== LONP2, Lon protease homolog 2, peroxisomal, Homo sapiens (entries 1 to 165 of 330) ==

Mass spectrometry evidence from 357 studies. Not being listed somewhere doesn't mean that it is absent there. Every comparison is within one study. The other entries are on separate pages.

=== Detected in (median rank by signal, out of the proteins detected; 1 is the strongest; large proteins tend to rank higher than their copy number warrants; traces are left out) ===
* OPM-2 cells  no. 630 of 8100 (1 study)
* SK-BR-3 cells  no. 1100 of 5600 (1 study)
* liver spheroids  no. 1100 of 5900 (1 study)
* TT cells  no. 1500 of 8100 (1 study)
* BT-20 cells  no. 1300 of 6000 (2 studies, 700 to 2000)
* iPSC-derived cortical neurons  no. 1300 of 4600 (1 study)
* heart left ventricle  no. 1600 of 5500 (1 study)
* intestinal epithelial cell monolayers  no. 1900 of 5500 (1 study)
* BT-474 cells  no. 2000 of 6100 (3 studies, 950 to 3800)
* LNCaP cells  no. 2000 of 6100 (6 studies, 690 to 2400)
* lentoid bodies  no. 2500 of 8700 (1 study)
* iPSC-derived cardiomyocytes  no. 2700 of 8500 (2 studies, 1200 to 4100)
* THP-1 macrophages (Homo sapiens with Vaccinia virus)  no. 2500 of 7200 (1 study)
* hepatocytes  no. 1900 of 3800 (6 studies, 1100 to 2600)
* cultured breast cell line  no. 2500 of 6900 (1 study)
* JJN-3 cells  no. 2900 of 8400 (1 study)
* N/TERT-1 keratinocytes  no. 2600 of 6900 (1 study)
* HCT-15 cells  no. 2300 of 5400 (1 study)
* kidney tubulointerstitium  no. 2600 of 6800 (1 study)
* CD4+ T cells  no. 2800 of 7700 (1 study)
* fibroblasts (Homo sapiens with Human betaherpesvirus 5)  no. 2700 of 6900 (1 study)
* SK-MEL-28 cells  no. 3400 of 11000 (1 study)
* GSC456 glioblastoma stem cells  no. 2800 of 7000 (1 study)
* KYSE-270 cells  no. 3000 of 8300 (1 study)
* hepatocyte spheroids  no. 1900 of 3400 (2 studies, 1900 to 2000)
* RKO cells  no. 2700 of 6500 (6 studies, 1800 to 4200)
* NCI-H929 cells  no. 3100 of 8500 (1 study)
* OECM-1 cells  no. 2700 of 6700 (1 study)
* H1792 cells  no. 1800 of 2900 (1 study)
* intrahepatic cholangiocarcinoma cell lines  no. 1700 of 2700 (1 study)
* primary hepatocytes  no. 2500 of 5400 (2 studies, 2300 to 2700)
* HFFF-TERT fibroblasts (Homo sapiens with human cytomegalovirus)  no. 2600 of 5800 (1 study)
* KCNR cells  no. 3300 of 8700 (1 study)
* MDA-MB-231-LM2 cells  no. 2600 of 5600 (1 study)
* foreskin fibroblasts  no. 3000 of 7200 (1 study)
* proximal tubular epithelial cells  no. 2800 of 6400 (1 study)
* SU.86.86 cells  no. 3200 of 7900 (1 study)
* hTERT RPE-1 cells  no. 3100 of 7800 (2 studies, 2500 to 3800)
* prostate cancer cells  no. 2600 of 5500 (2 studies, 530 to 4800)
* TIG-3 cells  no. 2900 of 6700 (1 study)
* NCI-H1568 cells  no. 3000 of 7200 (1 study)
* Ramos cells  no. 3000 of 6700 (2 studies, 2100 to 3800)
* jejunal enteroids  no. 3000 of 6700 (1 study)
* LS174T cells  no. 2900 of 6000 (1 study)
* mammary xenograft tumor (Homo sapiens with Mus musculus)  no. 3400 of 8300 (1 study)
* PNT1A cells  no. 2700 of 5300 (1 study)
* MAST109 cells  no. 3500 of 8700 (1 study)
* cortical organoids  no. 2800 of 5500 (2 studies, 2200 to 3500)
* embryoid bodies  no. 3200 of 7200 (1 study)
* Flp-In T-REx 293 cells  no. 3500 of 8300 (1 study)
* K029A cells  no. 3100 of 6600 (1 study)
* KM12 cells  no. 3100 of 6700 (1 study)
* liver  no. 2700 of 5100 (11 studies, middle half 2400 to 2900)
* THP-1 macrophages  no. 3000 of 6300 (2 studies, 2400 to 3700)
* HepG2 cells  no. 3400 of 7700 (13 studies, middle half 1900 to 4100)
* valve interstitial cells  no. 3300 of 7600 (1 study)
* Mast97 cells  no. 3600 of 8700 (1 study)
* prostate cancer organoids  no. 3300 of 7100 (1 study)
* iPSC-derived astrocytes  no. 3200 of 6900 (2 studies)
* JHOC-5 cells  no. 3200 of 6900 (2 studies, 3100 to 3400)
* MDA-MB-468 cells  no. 3200 of 6700 (3 studies, 1300 to 3200)
* LP-1 cells  no. 3500 of 8100 (1 study)
* HAP1 cells  no. 3300 of 7100 (8 studies, middle half 3200 to 3600)
* PEO1 cells  no. 3200 of 6300 (1 study)
* GP2d cells  no. 3200 of 6200 (1 study)
* MM.1S cells  no. 3300 of 6900 (2 studies, 2600 to 4000)
* enteroids  no. 3200 of 6300 (1 study)
* differentiated neural progenitor cells  no. 3100 of 5900 (1 study)
* OV231 cells  no. 3500 of 7200 (1 study)
* D283 Med cells  no. 4000 of 9600 (1 study)
* U2OS cells  no. 3500 of 7200 (6 studies, 1300 to 5400)
* mesenchymal stem cells  no. 3400 of 6900 (2 studies)
* NALM-6 cells  no. 3800 of 8100 (1 study)
* 1321N1 cells  no. 4300 of 11000 (1 study)
* U251 cells  no. 3400 of 6600 (2 studies, 3200 to 3700)
* pancreatic cancer cells  no. 3200 of 5900 (2 studies, 2300 to 4100)
* Ishikawa cells  no. 3500 of 6800 (1 study)
* SUM159PT cells  no. 3400 of 6400 (2 studies, 2100 to 4700)
* BJ-5ta cells  no. 3400 of 6400 (1 study)
* SaOS-2 cells  no. 3600 of 7000 (1 study)
* organotypic epidermis  no. 3500 of 6700 (1 study)
* OCI-Ly1 cells  no. 3800 of 7900 (1 study)
* Hs 578T cells  no. 3300 of 5600 (2 studies, 2900 to 3700)
* LS1034 cells  no. 3900 of 7900 (1 study)
* LM3 cells  no. 3200 of 5300 (1 study)
* kidney tubular epithelial cells  no. 4200 of 9200 (1 study)
* K562 cells  no. 3800 of 7300 (9 studies, middle half 3100 to 4300)
* KBM-7 cells  no. 3800 of 7500 (1 study)
* kidney  no. 3200 of 5200 (2 studies, 2400 to 4000)
* OE33 cells  no. 3300 of 5500 (1 study)
* renal proximal tubular epithelial cells  no. 3900 of 7500 (1 study)
* H4 cells  no. 3200 of 5100 (1 study)
* A549 cells (Homo sapiens with Simian adenovirus Y25 with Severe acute respiratory syndrome coronavirus 2)  no. 3600 of 6400 (1 study)
* VL-17A cells  no. 3500 of 6100 (1 study)
* bladder cancer cell lines  no. 3100 of 4900 (1 study)
* PANC-1 cells  no. 4200 of 8400 (1 study)
* Huh7 cells  no. 4000 of 7600 (7 studies, 2600 to 5000)
* brain  no. 3600 of 6300 (1 study)
* HCT116 cells  no. 3900 of 7200 (11 studies, middle half 3600 to 4700)
* mesangial cells  no. 3800 of 6800 (1 study)
* iPSC-derived macrophages  no. 4400 of 9100 (1 study)
* glioblastoma cells  no. 3900 of 7200 (3 studies, 1800 to 4200)
* ARPE-19 cells  no. 4200 of 8300 (1 study)
* HEK293 cells  no. 4000 of 7500 (15 studies, middle half 3800 to 4400)
* renal proximal tubular epithelial cells (Homo sapiens with BK polyomavirus)  no. 4000 of 7500 (1 study)
* HEK293T cells  no. 3900 of 7000 (14 studies, middle half 2900 to 4600)
* Flp-In 293 cells  no. 4100 of 7700 (1 study)
* MCF10A cells  no. 3900 of 6800 (4 studies, 1800 to 5500)
* DLD-1 cells  no. 4400 of 8900 (3 studies, 2800 to 5200)
* SW1463 cells  no. 4400 of 8600 (1 study)
* aortic smooth muscle cells  no. 3400 of 5300 (1 study)
* MelJuSo cells  no. 3900 of 6700 (1 study)
* LS180 cells  no. 4900 of 11000 (1 study)
* MIA PaCa-2 cells  no. 3900 of 6900 (4 studies, 3500 to 4500)
* gastric cancer cell lines  no. 4100 of 7500 (1 study)
* SKOV3-IP1 cells  no. 3800 of 6300 (1 study)
* U937 cells  no. 4100 of 7300 (1 study)
* LM2 cells  no. 4100 of 7400 (1 study)
* placenta barrier model  no. 4000 of 7000 (1 study)
* kidney cortex  no. 3800 of 6200 (1 study)
* intestinal organoid monolayers (Homo sapiens with microbial community)  no. 3900 of 6300 (1 study)
* A431 cells  no. 4300 of 8000 (2 studies, 4200 to 4400)
* iPSC-derived myoblasts  no. 3700 of 5700 (1 study)
* HT-1080 cells  no. 4500 of 8500 (2 studies, 4000 to 5000)
* embryonic stem cells  no. 4600 of 9000 (3 studies, 3900 to 4700)
* HFFF-TERT fibroblasts  no. 4000 of 6900 (2 studies, 3700 to 4400)
* MEL202 R625G-DEG cells  no. 4300 of 7900 (1 study)
* HFFF-TERT fibroblasts (Homo sapiens with Human betaherpesvirus 5)  no. 3800 of 6200 (1 study)
* colorectal cancer organoids  no. 3900 of 6400 (1 study)
* LGG275 astrocytoma cells  no. 3600 of 5300 (1 study)
* RC-K8 cells  no. 4300 of 7800 (1 study)
* SH-SY5Y cells  no. 4600 of 8600 (8 studies, middle half 3800 to 4900)
* GAMG cells  no. 4000 of 6600 (1 study)
* blood outgrowth endothelial cells  no. 4500 of 8300 (1 study)
* PSN1 cells  no. 4700 of 8900 (1 study)
* Jurkat cells  no. 4300 of 7600 (6 studies, 2600 to 4900)
* LNCaP AI cells  no. 4100 of 6700 (1 study)
* MCF7 cells  no. 4300 of 7500 (10 studies, middle half 3300 to 4700)
* skin organoid epidermis  no. 4200 of 7100 (1 study)
* iPSC-derived neurons  no. 4500 of 8100 (3 studies, 3000 to 4900)
* MDA-MB-231 cells  no. 4400 of 7500 (4 studies, 2600 to 6300)
* COR-L24 cells  no. 4700 of 8500 (1 study)
* 22Rv1 cells  no. 4000 of 6300 (4 studies, 3000 to 4700)
* fibroblasts  no. 4300 of 7300 (3 studies, 3900 to 4400)
* HEK293 Flp-In cells  no. 4700 of 8400 (1 study)
* PC-3 cells  no. 4400 of 7600 (3 studies, 3300 to 5400)
* aortic endothelial cells  no. 4700 of 8600 (1 study)
* A549 cells  no. 4400 of 7500 (13 studies, middle half 3800 to 4900)
* NCI-H660 cells  no. 5000 of 9500 (1 study)
* colon organoids  no. 4400 of 7500 (1 study)
* fibroblasts (Homo sapiens with Murine respirovirus)  no. 4400 of 7300 (1 study)
* A549 cells (Homo sapiens with Influenza A virus)  no. 4700 of 8600 (1 study)
* Calu-3 cells  no. 4400 of 7400 (2 studies, 4200 to 4700)
* TEX cells  no. 4200 of 6800 (1 study)
* HaCaT cells (Homo sapiens with Human alphaherpesvirus 1)  no. 4200 of 6600 (1 study)
* lymphoma cell lines  no. 4900 of 9100 (1 study)
* brain endothelial cells  no. 4800 of 8500 (1 study)
* 2-cell embryo  no. 4000 of 6100 (1 study)
* SW620 cells  no. 4300 of 6800 (3 studies, 3600 to 4900)
* urothelial cells (Homo sapiens with BK polyomavirus)  no. 4500 of 7500 (1 study)
* lung endothelial cells  no. 4800 of 8500 (1 study)
* jejunal enterocytes  no. 4100 of 6200 (1 study)
* liver endothelial cells  no. 4800 of 8400 (1 study)
* HFFF2 cells (Homo sapiens with Human betaherpesvirus 5)  no. 4300 of 6800 (1 study)
* T-ALL cells  no. 4600 of 7500 (1 study)